A0A090XAL2 (Putative microplusin preprotein), Ixodes ricinus

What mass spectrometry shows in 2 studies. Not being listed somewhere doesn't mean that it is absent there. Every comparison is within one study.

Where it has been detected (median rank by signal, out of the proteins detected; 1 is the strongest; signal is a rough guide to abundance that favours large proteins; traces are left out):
• eggs  no. 9 of 210 (1 study)

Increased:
• midgut of adult female Ixodes ricinus ticks; 4 days after detachment vs unfed: quantified only in 4 days after detach (n=3)
• midgut of adult female Ixodes ricinus ticks; 6 days after detachment vs unfed: quantified only in 6 days after detach (n=3)
• midgut of adult female Ixodes ricinus ticks; 11 days after detachment vs unfed: quantified only in 11 days after detach (n=3)